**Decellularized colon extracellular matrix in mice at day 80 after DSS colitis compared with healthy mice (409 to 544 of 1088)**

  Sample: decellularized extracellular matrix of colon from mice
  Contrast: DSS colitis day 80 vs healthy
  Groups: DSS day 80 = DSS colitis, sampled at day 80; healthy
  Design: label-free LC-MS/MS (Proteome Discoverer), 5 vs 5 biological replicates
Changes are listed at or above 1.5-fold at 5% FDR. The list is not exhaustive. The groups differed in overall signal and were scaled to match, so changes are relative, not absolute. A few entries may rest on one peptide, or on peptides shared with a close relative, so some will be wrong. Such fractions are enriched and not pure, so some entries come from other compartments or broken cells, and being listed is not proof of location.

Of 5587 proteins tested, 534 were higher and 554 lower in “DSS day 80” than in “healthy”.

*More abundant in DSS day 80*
  Cyria, CYFIP-related Rac1 interactor A [Q8BHZ0]  2.8x, 5/5 agree
  Dkc1, H/ACA ribonucleoprotein complex subunit DKC1 [Q9ESX5]  2.8x, 5/5 agree
  Gigyf2, GRB10-interacting GYF protein 2 [Q6Y7W8]  2.8x, 5/5 agree
  C1qb, Complement C1q subcomponent subunit B [P14106]  2.8x, 5/5 agree
  Trappc9, Trafficking protein particle complex subunit 9 [Q3U0M1]  2.8x, 5/5 agree
  Mrpl2, Large ribosomal subunit protein uL2m [Q9D773]  2.8x, 5/5 agree
  Tbc1d10c, Carabin [Q8C9V1]  2.8x, 5/5 agree
  Ly6d, Lymphocyte antigen 6D [P35459]  2.8x, 5/5 agree
  Sdcbp, Syntenin-1 [O08992]  2.8x, 5/5 agree
  Coro2a, Coronin-2A [Q8C0P5]  2.8x, 5/5 agree
  Nob1, RNA-binding protein NOB1 [Q8BW10]  2.8x, 5/5 agree
  Kcna10, Potassium voltage-gated channel subfamily A member 10 [B2RQA1]  2.8x, 5/5 agree
  Mrps12, Small ribosomal subunit protein uS12m [O35680]  2.8x, 5/5 agree
  Rpl19, Large ribosomal subunit protein eL19 [P84099]  2.7x, 5/5 agree
  H2-Q7, H-2 class I histocompatibility antigen, Q7 alpha chain [P14429]  2.7x, 5/5 agree
  H4c1, Histone H4 [P62806]  2.7x, 5/5 agree
  Itga7, Integrin alpha-7 [Q61738]  2.7x, 5/5 agree
  Ikzf3, Zinc finger protein Aiolos [O08900]  2.7x, 5/5 agree
  Gata6, Transcription factor GATA-6 [Q61169]  2.7x, 5/5 agree
  Fubp1, Far upstream element-binding protein 1 [Q91WJ8]  2.7x, 5/5 agree
  Nxf1, Nuclear RNA export factor 1 [Q99JX7]  2.7x, 5/5 agree
  Carm1, Histone-arginine methyltransferase CARM1 [Q9WVG6]  2.7x, 5/5 agree
  Tomm40, Mitochondrial import receptor subunit TOM40 homolog [Q9QYA2]  2.7x, 5/5 agree
  Sorbs1, Sorbin and SH3 domain-containing protein 1 [Q62417]  2.7x, 5/5 agree
  Runx1, Runt-related transcription factor 1 [Q03347]  2.7x, 5/5 agree
  Nfatc3, Nuclear factor of activated T-cells, cytoplasmic 3 [P97305]  2.7x, 5/5 agree
  Arhgap30, Rho GTPase-activating protein 30 [Q640N3]  2.7x, 5/5 agree
  P01644, Ig kappa chain V-V region HP R16.7  2.7x, 5/5 agree
  Septin8, Septin-8 [Q8CHH9]  2.7x, 5/5 agree
  Lmnb1, Lamin-B1 [P14733]  2.7x, 5/5 agree
  Cct3, T-complex protein 1 subunit gamma [P80318]  2.7x, 5/5 agree
  Mre11, Double-strand break repair protein MRE11 [Q61216]  2.7x, 5/5 agree
  Cggbp1, CGG triplet repeat-binding protein 1 [Q8BHG9]  2.6x, 5/5 agree
  Tppp3, Tubulin polymerization-promoting protein family member 3 [Q9CRB6]  2.6x, 5/5 agree
  Pgk1, Phosphoglycerate kinase 1 [P09411]  2.6x, 5/5 agree
  Ttc41, Tetratricopeptide repeat protein 41 [Q692V3]  2.6x, 5/5 agree
  Eppk1, Epiplakin [Q8R0W0]  2.6x, 5/5 agree
  Ankzf1, tRNA endonuclease ANKZF1 [Q80UU1]  2.6x, 5/5 agree
  Ighv1-72, Ig heavy chain V region 1-72 [P06328]  2.6x, 5/5 agree
  Micall2, MICAL-like protein 2 [Q3TN34]  2.6x, 5/5 agree
  Med12, Mediator of RNA polymerase II transcription subunit 12 [A2AGH6]  2.6x, 5/5 agree
  Trappc13, Trafficking protein particle complex subunit 13 [Q3TIR1]  2.5x, 5/5 agree
  Macroh2a1, Core histone macro-H2A.1 [Q9QZQ8]  2.5x, 5/5 agree
  Rpl23a, Large ribosomal subunit protein uL23 [P62751]  2.5x, 5/5 agree
  Slc25a12, Electrogenic aspartate/glutamate antiporter SLC25A12, mitochondrial [Q8BH59]  2.5x, 5/5 agree
  Aaas, Aladin [P58742]  2.5x, 5/5 agree
  Arpc4, Actin-related protein 2/3 complex subunit 4 [P59999]  2.5x, 5/5 agree
  Fbl, rRNA 2'-O-methyltransferase fibrillarin [P35550]  2.5x, 5/5 agree
  Coro1c, Coronin-1C [Q9WUM4]  2.5x, 5/5 agree
  Zc3h15, Zinc finger CCCH domain-containing protein 15 [Q3TIV5]  2.5x, 5/5 agree
  Znrd2, Protein ZNRD2 [P56873]  2.5x, 5/5 agree
  Ecd, Protein ecdysoneless homolog [Q9CS74]  2.5x, 5/5 agree
  Cdh11, Cadherin-11 [P55288]  2.5x, 5/5 agree
  Pik3ca, Phosphatidylinositol 4,5-bisphosphate 3-kinase catalytic subunit alpha isoform [P42337]  2.5x, 4/4 agree
  Hspb6, Heat shock protein beta-6 [Q5EBG6]  2.5x, 5/5 agree
  Herc2, E3 ubiquitin-protein ligase HERC2 [Q4U2R1]  2.5x, 5/5 agree
  Pkp1, Plakophilin-1 [P97350]  2.5x, 5/5 agree
  Nup210, Nuclear pore membrane glycoprotein 210 [Q9QY81]  2.4x, 5/5 agree
  Col7a1, Collagen alpha-1(VII) chain [Q63870]  2.4x, 5/5 agree
  Dnttip2, Deoxynucleotidyltransferase terminal-interacting protein 2 [Q8R2M2]  2.4x, 5/5 agree
  Timm50, Mitochondrial import inner membrane translocase subunit TIM50 [Q9D880]  2.4x, 5/5 agree
  Mfge8, Lactadherin [P21956]  2.4x, 5/5 agree
  Apobec3, DNA dC->dU-editing enzyme APOBEC-3 [Q99J72]  2.4x, 5/5 agree
  Rcc2, Protein RCC2 [Q8BK67]  2.4x, 5/5 agree
  Slc36a4, Neutral amino acid uniporter 4 [Q8CH36]  2.4x, 5/5 agree
  Lgals3bp, Galectin-3-binding protein [Q07797]  2.4x, 5/5 agree
  Phb2, Prohibitin-2 [O35129]  2.4x, 5/5 agree
  Rrp8, Ribosomal RNA-processing protein 8 [Q9DB85]  2.4x, 5/5 agree

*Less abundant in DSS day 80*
  Abcc9, ATP-binding cassette sub-family C member 9 [P70170]  2.8x, 5/5 agree
  Psmc3, 26S proteasome regulatory subunit 6A [O88685]  2.8x, 5/5 agree
  Stam, Signal transducing adapter molecule 1 [P70297]  2.8x, 5/5 agree
  Ndufv2, NADH dehydrogenase [ubiquinone] flavoprotein 2, mitochondrial [Q9D6J6]  2.8x, 5/5 agree
  Mcam, Cell surface glycoprotein MUC18 [Q8R2Y2]  2.8x, 5/5 agree
  Col5a2, Collagen alpha-2(V) chain [Q3U962]  2.8x, 5/5 agree
  Mybbp1a, Myb-binding protein 1A [Q7TPV4]  2.8x, 5/5 agree
  Rnh1, Ribonuclease inhibitor [Q91VI7]  2.8x, 5/5 agree
  Gstm6, Glutathione S-transferase Mu 6 [O35660]  2.8x, 4/4 agree
  Ubr7, Putative E3 ubiquitin-protein ligase UBR7 [Q8BU04]  2.8x, 5/5 agree
  Eif1a, Eukaryotic translation initiation factor 1A [Q60872]  2.8x, 5/5 agree
  Eif2b5, Translation initiation factor eIF2B subunit epsilon [Q8CHW4]  2.8x, 5/5 agree
  Akr1b8, Aldose reductase-related protein 2 [P45377]  2.7x, 5/5 agree
  Eif1ax, Eukaryotic translation initiation factor 1A, X-chromosomal [Q8BMJ3]  2.7x, 4/4 agree
  Samd9l, Sterile alpha motif domain-containing protein 9-like [Q69Z37]  2.7x, 5/5 agree
  Pip4k2c, Phosphatidylinositol 5-phosphate 4-kinase type-2 gamma [Q91XU3]  2.7x, 5/5 agree
  Ostm1, Osteopetrosis-associated transmembrane protein 1 [Q8BGT0]  2.7x, 5/5 agree
  Tcp11l1, T-complex protein 11-like protein 1 [Q8BTG3]  2.7x, 5/5 agree
  Trip12, E3 ubiquitin-protein ligase TRIP12 [G5E870]  2.7x, 5/5 agree
  Cfap43, Cilia- and flagella-associated protein 43 [E9Q7R9]  2.7x, 2/2 agree
  Rbm28, RNA-binding protein 28 [Q8CGC6]  2.7x, 5/5 agree
  Susd2, Sushi domain-containing protein 2 [Q9DBX3]  2.7x, 5/5 agree
  Chchd3, MICOS complex subunit Mic19 [Q9CRB9]  2.7x, 5/5 agree
  Znf521, Zinc finger protein 521 [Q6KAS7]  2.7x, 5/5 agree
  Rplp0, Large ribosomal subunit protein uL10 [P14869]  2.7x, 5/5 agree
  Igfbp6, Insulin-like growth factor-binding protein 6 [P47880]  2.7x, 5/5 agree
  Aspn, Asporin [Q99MQ4]  2.7x, 5/5 agree
  Mrpl43, Large ribosomal subunit protein mL43 [Q99N89]  2.7x, 5/5 agree
  Blvrb, Flavin reductase (NADPH) [Q923D2]  2.7x, 5/5 agree
  Ppp1r9b, Neurabin-2 [Q6R891]  2.7x, 5/5 agree
  Phldb1, Pleckstrin homology-like domain family B member 1 [Q6PDH0]  2.7x, 5/5 agree
  Agap3, Arf-GAP with GTPase, ANK repeat and PH domain-containing protein 3 [Q8VHH5]  2.6x, 5/5 agree
  Pde5a, cGMP-specific 3',5'-cyclic phosphodiesterase [Q8CG03]  2.6x, 5/5 agree
  Ccdc88b, Coiled-coil domain-containing protein 88B [Q4QRL3]  2.6x, 5/5 agree
  Agfg2, Arf-GAP domain and FG repeat-containing protein 2 [Q80WC7]  2.6x, 5/5 agree
  Ripk1, Receptor-interacting serine/threonine-protein kinase 1 [Q60855]  2.6x, 5/5 agree
  Madd, MAP kinase-activating death domain protein [Q80U28]  2.6x, 5/5 agree
  Chd2, Chromodomain-helicase-DNA-binding protein 2 [E9PZM4]  2.6x, 4/4 agree
  Usp5, Ubiquitin carboxyl-terminal hydrolase 5 [P56399]  2.6x, 5/5 agree
  Dnajb12, DnaJ homolog subfamily B member 12 [Q9QYI4]  2.6x, 4/4 agree
  Cyp2d26, Cytochrome P450 2D26 [Q8CIM7]  2.6x, 5/5 agree
  Akt2, RAC-beta serine/threonine-protein kinase [Q60823]  2.6x, 5/5 agree
  Strn, Striatin [O55106]  2.6x, 5/5 agree
  Aldh1a1, Aldehyde dehydrogenase 1A1 [P24549]  2.6x, 5/5 agree
  Daam2, Disheveled-associated activator of morphogenesis 2 [Q80U19]  2.6x, 5/5 agree
  Plod3, Multifunctional procollagen lysine hydroxylase and glycosyltransferase LH3 [Q9R0E1]  2.6x, 5/5 agree
  Sec22a, Vesicle-trafficking protein SEC22a [Q8BH47]  2.6x, 4/4 agree
  Lgals8, Galectin-8 [Q9JL15]  2.6x, 5/5 agree
  Mbd2, Methyl-CpG-binding domain protein 2 [Q9Z2E1]  2.6x, 5/5 agree
  Ptges3, Prostaglandin E synthase 3 [Q9R0Q7]  2.6x, 5/5 agree
  Aida, Axin interactor, dorsalization-associated protein [Q8C4Q6]  2.6x, 4/4 agree
  Unc119b, Protein unc-119 homolog B [Q8C4B4]  2.6x, 5/5 agree
  Mtmr1, Phosphatidylinositol-3-phosphate phosphatase MTMR1 [Q9Z2C4]  2.5x, 5/5 agree
  Tmcc1, Transmembrane and coiled-coil domains protein 1 [Q69ZZ6]  2.5x, 5/5 agree
  Rab3gap1, Rab3 GTPase-activating protein catalytic subunit [Q80UJ7]  2.5x, 5/5 agree
  Stbd1, Starch-binding domain-containing protein 1 [Q8C7E7]  2.5x, 5/5 agree
  Cdh13, Cadherin-13 [Q9WTR5]  2.5x, 5/5 agree
  Apoe, Apolipoprotein E [P08226]  2.5x, 5/5 agree
  Rab3b, Ras-related protein Rab-3B [Q9CZT8]  2.5x, 5/5 agree
  Serpina1a, Alpha-1-antitrypsin 1-1 [P07758]  2.5x, 5/5 agree
  Lum, Lumican [P51885]  2.5x, 5/5 agree
  Atl3, Atlastin-3 [Q91YH5]  2.5x, 5/5 agree
  Cul2, Cullin-2 [Q9D4H8]  2.5x, 5/5 agree
  Myadm, Myeloid-associated differentiation marker [O35682]  2.5x, 5/5 agree
  Slc44a1, Choline transporter-like protein 1 [Q6X893]  2.5x, 5/5 agree
  Kmt5c, Histone-lysine N-methyltransferase KMT5C [Q6Q783]  2.5x, 5/5 agree
  Fgf2, Fibroblast growth factor 2 [P15655]  2.5x, 5/5 agree
  Lap3, Cytosol aminopeptidase [Q9CPY7]  2.5x, 5/5 agree